== Fatty acid composition of MC38 colorectal tumors in C57BL/6J mice fed a control diet ==

MC38 is a mouse colon adenocarcinoma cell line that forms tumors when implanted into C57BL/6 mice. Mice ate a control diet for two months before the cells were implanted, and whole tumors were collected 21 days later and snap frozen. Fatty acids were measured by gas chromatography with flame ionization detection, which gives the relative amounts of individual fatty acid species. The study was designed to compare these tumors with tumors from mice fed a high-fat diet as a model of obesity.

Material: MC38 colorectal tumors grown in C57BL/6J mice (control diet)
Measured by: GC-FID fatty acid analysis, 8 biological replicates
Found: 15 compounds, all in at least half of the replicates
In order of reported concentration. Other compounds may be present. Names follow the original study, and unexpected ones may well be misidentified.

1. Oleic acid
2. Palmitic acid
3. Stearic acid
4. Linoleic acid
5. Arachidonic acid
6. Palmitoleic acid
7. Docosahexaenoic acid
8. Dihomo-gamma-linolenic acid
9. Myristic acid
10. Nervonic acid
11. Lignoceric acid
12. FA 20:2
13. Behenic acid
14. FA 20:1
15. alpha-Linolenic acid

Oleic, palmitic and stearic acids lead the profile, followed by linoleic and arachidonic acids, which is typical of mammalian tissue, where membrane phospholipids carry saturated and monounsaturated chains alongside essential polyunsaturated ones. Very-long-chain species such as nervonic, lignoceric and behenic acids are minor. These are whole tumors, so host stroma, infiltrating immune cells and blood contribute along with the cancer cells.